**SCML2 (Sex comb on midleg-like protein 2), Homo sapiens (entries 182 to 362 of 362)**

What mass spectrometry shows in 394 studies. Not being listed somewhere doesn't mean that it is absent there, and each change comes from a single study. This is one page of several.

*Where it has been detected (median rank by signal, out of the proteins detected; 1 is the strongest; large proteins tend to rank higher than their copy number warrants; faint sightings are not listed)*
  HFFF2 cells (Homo sapiens with Human betaherpesvirus 5)	#4700 of 6800 (1 study)
  metastatic pancreatic ductal adenocarcinoma tumor	#4800 of 7000 (1 study)
  Calu-3 cells (Homo sapiens with Severe acute respiratory syndrome coronavirus 2)	#5100 of 7400 (1 study)
  SW480 cells	#5500 of 8500 (2 studies, 5100 to 6000)
  LS180 cells	#6400 of 11000 (1 study)
  DLD-1 cells	#5900 of 9300 (2 studies, 5800 to 6000)
  SK-MEL-28 cells	#6600 of 11000 (1 study)
  lentoid bodies	#6000 of 8700 (1 study)

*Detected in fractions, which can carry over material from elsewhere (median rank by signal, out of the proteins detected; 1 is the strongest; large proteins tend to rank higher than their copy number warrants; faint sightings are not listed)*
  HEK293 cells, chromatin	#310 of 4500 (1 study)
  HEK293F cells, nucleus	#630 of 5100 (1 study)
  HAP1 cells, nucleus	#440 of 2400 (1 study)
  HEK293 cells, polysome fractions 11-20	#440 of 2300 (1 study)
  REH cells, nucleus	#410 of 1400 (1 study)
  KBM-7 cells, chromatin	#720 of 3200 (1 study)
  Huh7 cells, nucleus	#920 of 4200 (1 study)
  KM12L4a cells, culture medium	#780 of 2700 (1 study)
  HEK293 cells, Sarkosyl-soluble fraction	#910 of 3300 (1 study)
  HEK293 cells, nucleoplasm	#1000 of 4000 (1 study)

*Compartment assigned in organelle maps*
  nucleus	U2OS cells, NCI-H1568 cells, NCI-H1975 cells, NCI-H2009 cells, NCI-H727 cells, HEK293 cells, iNeurons
  nucleosol	HCC827 cells, MCF7 cells, NCI-H322 cells

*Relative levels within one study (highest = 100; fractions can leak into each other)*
  bone cancer cell lines 100, haematopoietic and lymphoid cancer cell lines 87, prostate cancer cell lines 78, autonomic ganglia cancer cell lines 69, down to upper aerodigestive tract cancer cell lines 17
  HCC1569 cells 100, LCC2 cells 99, SK-BR-3 cells 83, BT-549 cells 59, down to HCC70 cells 30
  HCC1599 cells 100, SUM185PE cells 66, HCC2157 cells 61, MDA-MB-453 cells 58, down to HCC1937 cells 26
  embryoid bodies 100, induced pluripotent stem cells 85, foreskin fibroblasts 18
  induced pluripotent stem cells 100, HT-29 cells 31, RKO cells 4
  embryonic stem cells 100, embryoid bodies 69, foreskin fibroblasts 44
  RS4;11 cells 100, PLB-985 cells 86, ME-1 cells 76, OCI-AML5 cells 67, down to MM1 cells 11
  NALL-1 cells 100, ALL-PO cells 98, MHH-CALL-3 cells 91, COG-LL-355h cells 87, down to HPB-ALL cells 18
  COR-L24 cells 100, TT cells 67, KYSE-270 cells 60
  induced pluripotent stem cells 100
  HEK293T cells 100, Jurkat cells 87, SK-N-AS cells 33, CAL-33 cells 10
  PLC/PRF/5 cells 100, HuH-6 cells 98, Huh7 cells 94, SNU-182 cells 74, down to HuH-1 cells 42
  Jurkat cells 100, K562 cells 74, NCI-H2030 cells 63, BLM cells 40, down to MCF7 cells 26
  fractions of neural stem cells: nucleus 100, whole 18, cytosol 3
  MOLM-16 cells 100, K562 cells 62, NOMO-1 cells 49

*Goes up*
  22Rv1 prostate cancer cells vs benign RWPE-1 cells, both in MEM, in human 22Rv1 prostate cancer cells vs human RWPE-1 benign prostate epithelial cells: 2.8× (n=3)
  doxycycline-induced EWSR1-ERG knockdown vs untreated, in human CHLA-25 Ewing sarcoma cells with doxycycline-inducible EWSR1-ERG shRNA: 1.7× (n=3)
  doxycycline-induced EWSR1-ERG knockdown vs untreated, in human EW-3 Ewing sarcoma cells with doxycycline-inducible EWSR1-ERG shRNA: 1.9× (n=3)
  heat shock vs control, in crude chromatin fraction of human HEK293 cells: 3.6× (n=3)
  heat shock followed by recovery vs control, in crude chromatin fraction of human HEK293 cells: 2.8× (n=3)
  MRPS27 knockout vs wild type, in human HEK293 cells: 3.1× (n=4)
  MRPS31 knockout vs wild type, in human HEK293 cells: 2.4× (n=4)
  chronic heat stress 39 °C for 1 day vs 37 °C, wild type, in human HEK293T cells: 2× (n=3)
  MLN4924 vs DMSO in complete medium, in human HEK293T cells: 1.6× (n=4)
  day 1 vs day 0 of neuronal differentiation, in H9 human embryonic stem cells differentiating into induced neurons by NGN2 induction: 1.6× (n=2)
  day 2 vs day 0 of neuronal differentiation, in H9 human embryonic stem cells differentiating into induced neurons by NGN2 induction: 1.9× (n=2)
  day 4 vs day 0 of neuronal differentiation, in H9 human embryonic stem cells differentiating into induced neurons by NGN2 induction: 2.8× (n=2)
  day 6 vs day 0 of neuronal differentiation, in H9 human embryonic stem cells differentiating into induced neurons by NGN2 induction: 2.6× (n=2); this study has 3 more such comparisons
  iPSC 201B7 vs parental dermal fibroblasts, in human induced pluripotent stem cells 201B7 vs human dermal fibroblasts HDF1388 in culture: 8× (n=3)
  day 3 of neuronal differentiation vs undifferentiated iPSCs, in human KOLF2.1J iPSCs differentiated into neurons in culture: 2.9× (n=5)
  day 7 of neuronal differentiation vs undifferentiated iPSCs, in human KOLF2.1J iPSCs differentiated into neurons in culture: 2× (n=5)
  day 3 vs day 0 of doxycycline-induced NGN3 differentiation, in human NGN3-inducible iPSC-derived neurons (NGN3m line) differentiated in culture: 4× (n=3)
  day 5 vs day 0 of doxycycline-induced NGN3 differentiation, in human NGN3-inducible iPSC-derived neurons (NGN3m line) differentiated in culture: 2.3× (n=3)
  day 4 of differentiation vs day 0 iPSCs, in human Ff-I01 iPSCs differentiated into hepatocyte-like cells in 2D culture: 1.3× (n=2)
  day 9 of differentiation vs day 0 iPSCs, in human Ff-I01 iPSCs differentiated into hepatocyte-like cells in 2D culture: 1.3× (n=3)
  chronic BRAF-inhibitor resistant vs parental, both DMSO-treated, in human K029A melanoma cells: 2× (n=3)
  LNCaP prostate cancer cells vs benign RWPE-1 cells, both in MEM, in human LNCaP prostate cancer cells vs human RWPE-1 benign prostate epithelial cells: 1.6× (n=3)
  squamous cell carcinoma vs adenocarcinoma, in early-stage non-small cell lung cancer tumours: 1.5× (n=32)
  large cell carcinoma vs adenocarcinoma, in early-stage non-small cell lung cancer tumours: 1.5× (n=22)
  large cell neuroendocrine carcinoma vs adenocarcinoma, in early-stage non-small cell lung cancer tumours: 3.1× (n=10)
  doxycycline-induced expanded PABPN1 (Ala16) vs vehicle, in soluble nuclear fraction of human MB135 myoblasts with inducible PABPN1 Ala16: 1.8× (n=3)
  5 uM brequinar (7 days) vs DMSO, in human PaTu-8902 pancreatic cancer cells: 1.4× (n=3)
  signet ring carcinoma cells vs non-cancerous epithelial cells, in laser-microdissected cells from formalin-fixed prostate tissue of a patient with signet ring cell carcinoma: quantified only in signet ring cells (n=3)
  KSFM vs MEM culture medium in RWPE-1 cells, in human RWPE-1 benign prostate epithelial cells: 1.9× (n=3)
  retinoic acid in 3% FBS for 6 days vs undifferentiated, in human SH-SY5Y neuroblastoma cells: 1.7× (n=3)
  EL133 vs DMSO, in human U2OS cells: 2.2× (n=4)

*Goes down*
  6 Gy irradiation (48 h) vs untreated, in PBRM1 knockout cells, in human 1BR3-hTERT immortalized fibroblasts: 1.9× (n=2)
  PeS-9 (4 µM, 48 h) vs DMSO vehicle, in human 22Rv1 prostate cancer cells: 2.1× (n=3)
  bleomycin (60 ug/mL, 72 h) vs DMSO control, in human A549 lung adenocarcinoma cells: 1.9× (n=5)
  24 h after induction vs uninduced, both DMSO vehicle, in chromatin fraction of human BLaER1 cells: 1.8× (n=3)
  day 120 vs day 0 of differentiation, in human cerebral organoids derived from stem cells: 1.4× (n=4)
  cortical organoids (IDMA medium) vs undifferentiated iPSCs, in 10-week cortical organoids differentiated from human induced pluripotent stem cells vs human induced pluripotent stem cells (UCLiOO017-A-1 line): quantified only in iPSC (n=3)
  embryoid body differentiation vs undifferentiated stem cells, in embryoid bodies differentiated from human HS980 embryonic stem cells vs human HS980 embryonic stem cells: 1.5× (n=3)
  NAA35 knockout vs wild type, in human HAP1 cells: 7.6× (n=4)
  gefitinib-resistant HCC827/GR vs parental HCC827, in human HCC827 lung adenocarcinoma cells: quantified only in HCC827 parental (n=3)
  Httex1 72Q vs Httex1 16Q, in urea-soluble insoluble fraction of human HEK293 cells transfected with huntingtin exon 1 constructs: 1.9× (n=3)
  hypoxia (1% O2, 1 week) vs normoxia (21% O2), in human HEK293 wild-type cells: 2× (n=3)
  cysteine-free medium vs complete medium (24 h), in human HEK293T cells: 1.8× (n=4)
  PSTK knockout vs wild type, in human HT-1080 cells: 1.5× (n=5)
  PSTK knockout vs wild type, both treated with BSO, in human HT-1080 cells: 1.7× (n=5)
  day 7 vs day 0 of differentiation, in human imBMEP-A immortalized bone marrow erythroid progenitor cells: 8.1× (n=8)
  replicative senescent vs proliferative, in NP-40-insoluble fraction of human IMR90 lung fibroblasts: 1.7× (n=4)
  replicative senescent vs proliferative, both ATP-supplemented, in NP-40-insoluble fraction of human IMR90 lung fibroblasts: 1.5× (n=4)
  replicative senescent vs proliferative, in total lysate of human IMR90 lung fibroblasts: 1.7× (n=4)
  Inflachromene (5 days) vs untreated, in proliferative early-passage human IMR90 lung fibroblasts: 2.9× (n=3)
  serum starvation (0.01% FBS, 1 day) vs complete medium, in proliferative early-passage human IMR90 lung fibroblasts: 1.9× (n=3)
  day 60 vs day 5 of maturation, wild type, in human iPSC-derived cardiomyocytes: 13× (n=3)
  day 60 vs day 5 of maturation, cTnC D65A mutant, in human iPSC-derived cardiomyocytes: 6.7× (n=3)
  day 17 of differentiation vs day 0, in human induced pluripotent stem cells differentiated into keratinocytes in culture: 5.6× (n=5)
  day 28 of neuronal differentiation vs undifferentiated iPSCs, in human KOLF2.1J iPSCs differentiated into neurons in culture: 1.5× (n=5)
  day 5 vs day 3 of doxycycline-induced NGN3 differentiation, in human NGN3-inducible iPSC-derived neurons (NGN3m line) differentiated in culture: 1.7× (n=3)
  day 13 of differentiation vs day 0 iPSCs, in human Ff-I01 iPSCs differentiated into hepatocyte-like cells in 2D culture: 1.5× (n=3)
  day 17 of differentiation vs day 0 iPSCs, in human Ff-I01 iPSCs differentiated into hepatocyte-like cells in 2D culture: 2.3× (n=2)
  day 21 of differentiation vs day 0 iPSCs, in human Ff-I01 iPSCs differentiated into hepatocyte-like cells in 2D culture: 2.8× (n=3)
  heat shock (0 h recovery) vs mock shock, in NP-40-soluble proteins of human K562 cells: 3.3× (n=3)
  heat shock (1 h recovery) vs mock shock, in NP-40-soluble proteins of human K562 cells: 2.5× (n=3)
  heat shock (2 h recovery) vs mock shock, in NP-40-soluble proteins of human K562 cells: 2.2× (n=3)
  differentiation day 2 (48 h) vs proliferating myoblasts (day -1), in immortalized human KM155C25 skeletal muscle satellite cells: 1.3× (n=3)
  differentiation day 3 (72 h) vs proliferating myoblasts (day -1), in immortalized human KM155C25 skeletal muscle satellite cells: 1.8× (n=3)
  differentiation day 4 (96 h) vs proliferating myoblasts (day -1), in immortalized human KM155C25 skeletal muscle satellite cells: 2× (n=3)
  10 nM R1881 vs ethanol vehicle, in human LNCaP cells grown in charcoal-stripped serum medium: 1.7× (n=3)
  FGF2 (24 h) vs control, in human MCF-7 breast cancer cells: 1.5× (n=3)
  palbociclib (7 days) vs DMSO, in serum-containing medium, in human MDA-MB-231 breast cancer cells: 1.6× (n=2)
  palbociclib (7 days) vs DMSO, serum-free medium for the last 24 h, in human MDA-MB-231 breast cancer cells: 1.6× (n=3)
  E14 (1 µM, 18 h) vs DMSO, in human MM.1S multiple myeloma cells: 1.6× (n=4)
  RMC-7977 (168 h) vs DMSO, in human PANC-1 pancreatic cancer cells: 1.5× (n=3)
  FT671 vs DMSO, undifferentiated, in human SH-SY5Y neuroblastoma cells: 4.7× (n=3)
  differentiation for 10 days vs undifferentiated, wild type, in human SH-SY5Y neuroblastoma cells: 2.8× (n=3)
  CDS2 knockout vs control sgRNA, in human SK-MEL-2 melanoma cells: 1.6× (n=4)
  SW620 vs SW480 cells, in human SW620 colorectal adenocarcinoma cells vs human SW480 colorectal adenocarcinoma cells: 1.6× (n=3)
  PMA-differentiated M0 macrophages vs undifferentiated THP-1 monocytes, in PMA-differentiated human THP-1 macrophages vs human THP-1 cells: quantified only in THP-1 monocytes (n=3)
  TBXT-inhibiting DARPin D4 vs control DARPin E3_5, both with IGFBP3 knockout, in human UM-Chor1 chordoma cells expressing Cas9: 1.8× (n=3)
  TA shRNA knockdown vs no knockdown, both with doxycycline for 9 days, in human WaGa Merkel cell carcinoma cells: 2× (n=3)
  TA shRNA knockdown vs wild type (10 days), in human WaGa Merkel cell carcinoma cells: 1.6× (n=3)

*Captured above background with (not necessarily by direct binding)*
  BirA*-TLK2 pull-down vs BirA* alone, in streptavidin pull-downs of biotinylated proteins from human AD-293 cells transiently expressing BirA* fusions, grown with biotin: 3× (n=9)
  PPAT antibody vs IgG control, in PPAT co-immunoprecipitations from human MTHFD1 K56R cells vs IgG co-immunoprecipitations from human MTHFD1 K56R cells: 4.6× (n=3)
  XIST RNA FISH+ labeling vs control, in streptavidin pull-downs of biotinylated proteins from fixed human cultured cells: 2.3× (n=3)
  RING1B pull-down vs IgG control, cycling cells, in anti-RING1B pull-downs from human fibroblasts vs anti-IgG pull-downs from human fibroblasts: quantified only in Cycling RING1B (n=3)
  RING1B pull-down vs IgG control, quiescent cells, in anti-RING1B pull-downs from human fibroblasts vs anti-IgG pull-downs from human fibroblasts: quantified only in Quiescent RING1B (n=3)
  SRBD1-HA pull-down vs parental cells without HA tag, in anti-HA pull-downs from formaldehyde-crosslinked human HAP1 cells: 9.4× (n=4)
  base-edited endogenous p53-BirA* fusion vs uncut T2A-BirA* cells (no guide RNA), in streptavidin pull-downs from human HCT116 cells: quantified only in p53-BirA* fusion (n=3)
  full-length RNPS1-TurboID vs NLS-TurboID control, in streptavidin pull-downs of biotinylated proteins from human HEK293 Flp-In T-REx cells expressing FLAG-TurboID constructs: quantified only in RNPS1 full-length (n=4)
  EHMT2-BirA*Flag pull-down vs BirA*Flag alone, in streptavidin pull-downs from human HEK293 cells: 3.5× (n=3)
  tLT330-BirA*Flag pull-down vs BirA*Flag alone, in streptavidin pull-downs from human HEK293 cells: 4× (n=3)
  BmTyr with Cu labeling vs untransfected, in human HEK293T cells, nucleus proximity-labeling samples: quantified only in BmTyr Cu (n=3)
  nucleosome pull-down vs empty beads, in streptavidin-bead pull-downs from human HEK293T cell lysate: quantified only in nucleosome (n=3)
  chromatosome (unmodified H1.2) pull-down vs empty beads, in streptavidin-bead pull-downs from human HEK293T cell lysate: quantified only in chromatosome unmodified (n=3)
  MAFG miniTurbo pull-down (DMSO) vs NLS-miniTurbo control, in streptavidin pull-downs of biotinylated proteins from human HEK293T cells expressing miniTurbo fusions: 14× (n=2)
  ZNF746 miniTurbo pull-down (DMSO) vs NLS-miniTurbo control, in streptavidin pull-downs of biotinylated proteins from human HEK293T cells expressing miniTurbo fusions: quantified only in ZNF746 DMSO (n=3)
  MYB ChIP vs IgG ChIP, both DMSO-treated, in ChIP pull-downs of crosslinked chromatin from human Jurkat cells: 5.5× (n=4)
  MYB ChIP vs IgG ChIP, both dTAG-treated, in ChIP pull-downs of crosslinked chromatin from human Jurkat cells: 4.8× (n=4)
  GFP-USP7 pull-down vs GFP alone, in anti-GFP pull-downs from human K562 cells: quantified only in GFP-USP7 (n=3)
  ARNTL pull-down vs IgG, cells in FBS, in RIME pull-downs from human LNCaP prostate cancer cells: 2.1× (n=4)
  ARNTL pull-down vs IgG, cells treated with enzalutamide for 48 h, in RIME pull-downs from human LNCaP prostate cancer cells: 2.4× (n=4)
  H3K9me3-targeted ProtA-Turbo vs IgG-targeted control, in streptavidin pull-downs after antibody-targeted ProtA-Turbo biotinylation in human MCF7 cells: 2.4× (n=3)
  EZH2 ProtA-TurboID vs IgG control, after DMSO, in human NCI-H69 small cell lung cancer cells: 3.8× (n=3)
  TurboID-TAp53β pull-down vs TurboID alone, in streptavidin pull-downs from human U2OS Flp-In T-REx cells expressing TurboID fusions, induced with tetracycline for 24 h: quantified only in TAp53β (n=3)
  TurboID-Δ133p53α pull-down vs TurboID alone, in streptavidin pull-downs from human U2OS Flp-In T-REx cells expressing TurboID fusions, induced with tetracycline for 24 h: quantified only in Δ133p53α (n=3)
  TurboID-Δ133p53β pull-down vs TurboID alone, in streptavidin pull-downs from human U2OS Flp-In T-REx cells expressing TurboID fusions, induced with tetracycline for 24 h: quantified only in Δ133p53β (n=3)
  TurboID-Δ40p53α pull-down vs TurboID alone, in streptavidin pull-downs from human U2OS Flp-In T-REx cells expressing TurboID fusions, induced with tetracycline for 24 h: quantified only in Δ40p53α (n=3)
  H3K9me3-targeted ProtA-Turbo vs IgG-targeted control, in streptavidin pull-downs after antibody-targeted ProtA-Turbo biotinylation in human U937 cells: 3.4× (n=3)
  SUMO2/3 pull-down vs IgG control pull-down, vehicle-treated, in RIME chromatin pull-downs from human VCaP cells: quantified only in SUMO DMSO vehicle (n=3)

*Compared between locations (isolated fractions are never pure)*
  nucleus vs cytosol, resting cells, in Homo sapiens CD4+ T cells: 6× higher (n=3)
  nucleus vs cytoplasm in mock-infected cells, in Homo sapiens cultured cells: 100× higher (n=4)
  fibroblasts vs iPSCs, in Homo sapiens: 4.6× lower (n=3)
  foreskin fibroblasts vs H9 embryonic stem cells, in Homo sapiens: 1.7× lower (n=3)
  foreskin fibroblasts vs HS980 embryonic stem cells, in Homo sapiens: 2.3× lower (n=3)
  nuclear fraction vs cytoplasmic fraction, in Homo sapiens HEK293F cells: 12× higher (n=4)
  HLE cells vs PH5CH hepatocytes, in Homo sapiens: 1.6× higher (n=3)
  HT-29 cells vs iPSCs, in Homo sapiens: 3.2× lower (n=3)
  HUVECs vs iPSCs, in Homo sapiens: quantified only in iPSC (n=3)
  neurites vs somata, wild-type ZNF804A, in Homo sapiens iPSC-derived cortical neurons: 1.8× lower (n=5)
  nucleus vs whole cell input, in human neural stem cells: 5× higher (n=4)
  nucleus vs cytosol, in human neural stem cells: 23× higher (n=4)
  PC3 vs 22RV1 cells, both vehicle controls in full medium, in Homo sapiens: 3.4× lower (n=2)
  RKO cells vs iPSCs, in Homo sapiens: 25× lower (n=3)

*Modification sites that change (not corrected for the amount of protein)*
  K693 acetylation (Q9UQR0): MS-275 (3 µM, 24 h) vs untreated, in human HAP1 cells: 1.5× higher (n=3)
  S267 phosphorylation (Q9UQR0): 10% serum (10 min) vs untreated, in human HaCaT cells: 4.6× lower (n=4)
  S267 phosphorylation (Q9UQR0): MRTX1257 (24 h) vs DMSO, in human MIA PaCa-2 pancreatic cancer cells: 2.1× lower (n=4)
  S267 phosphorylation (Q9UQR0): 10% serum (10 min) vs untreated, in human ML-1 cells: 63× lower (n=4)
  S267 phosphorylation (Q9UQR0): 8 days vs 0 min of differentiation, in human pluripotent stem cells differentiating into cerebral organoids: 1.7× lower (n=4)
  S499 phosphorylation (Q9UQR0): FGF4 (1 h) vs untreated, in human MCF-7 breast cancer cells: 2.3× lower (n=3)
  S499 phosphorylation (Q9UQR0): MRTX1257 (24 h) vs DMSO, in human MIA PaCa-2 pancreatic cancer cells: 1.4× higher (n=4)
  S499 phosphorylation (Q9UQR0): 8 days vs 0 min of differentiation, in human pluripotent stem cells differentiating into cerebral organoids: 1.4× higher (n=4)
  S511 phosphorylation (Q9UQR0): activation for 6 h vs unstimulated, in human Jurkat T cells: 3.5× higher (n=3)
  S511 phosphorylation (Q9UQR0): DYRK1B-SFB overexpression (doxycycline, 36 h) vs DYRK1B control line, in human RPE1 epithelial cells: 1.6× lower (n=2)
  S511 phosphorylation (Q9UQR0): DYRK1A(WT)-SFB overexpression vs parental, in human RPE-1 retinal pigment epithelial cells: 1.4× lower (n=4)
  S511 phosphorylation (Q9UQR0): kinase-dead DYRK1A(K188R)-SFB vs wild-type DYRK1A-SFB overexpression, in human RPE-1 retinal pigment epithelial cells: 1.4× higher (n=4)
  S570 phosphorylation (Q9UQR0): 10% serum (10 min) vs untreated, in human ML-1 cells: 5.3× higher (n=4)
  S582 phosphorylation (Q9UQR0): 10% serum (10 min) vs untreated, in human MIA PaCa-2 cells: 49× higher (n=4)
  S583 phosphorylation (Q9UQR0): orthochromatic stage vs polychromatophilic stage, in FACS-sorted erythroid cells from in vitro differentiation of human CD34+ hematopoietic stem and progenitor cells: 2.3× higher (n=4)
  S583 phosphorylation (Q9UQR0): vvDD-IL2 vaccinia virus infection vs mock, in human PANC-1 pancreatic carcinoma cells: 1.3× higher (n=4)
  S590 phosphorylation (Q9UQR0): 30 min anti-IgM stimulation vs unstimulated, both with DMSO solvent, in human BL-2 Burkitt lymphoma cells: 1.4× higher (n=2)
  S590 phosphorylation (Q9UQR0): Salmonella infection (30 min) vs uninfected, in human HCT116 cells: 1.6× higher (n=3)
  S590 phosphorylation (Q9UQR0): z-VAD-FMK added to carfilzomib vs carfilzomib alone, in human MM.1S multiple myeloma cells: 1.7× higher (n=3)
  S590 phosphorylation (Q9UQR0): okadaic acid vs untreated, in human retinal pigment epithelial cells: 1.4× higher (n=3)
  S590 phosphorylation (Q9UQR0): DYRK1B-SFB overexpression (doxycycline, 36 h) vs DYRK1B control line, in human RPE1 epithelial cells: 2× lower (n=2)
  S9 phosphorylation (Q9UQR0): vvDD-IL2 vaccinia virus infection vs mock, in human PANC-1 pancreatic carcinoma cells: 1.7× higher (n=4)
  T581 phosphorylation (Q9UQR0): 10% serum (10 min) vs untreated, in human MIA PaCa-2 cells: 57× higher (n=4)
  Y506 phosphorylation (Q9UQR0): 10% serum (10 min) vs untreated, in human cardiac myocytes (HCM) in culture: 24× lower (n=4)
  Y611 phosphorylation (Q9UQR0): additional 10% serum (10 min) vs untreated, in human SU-DHL-4 cells: 3.9× higher (n=4)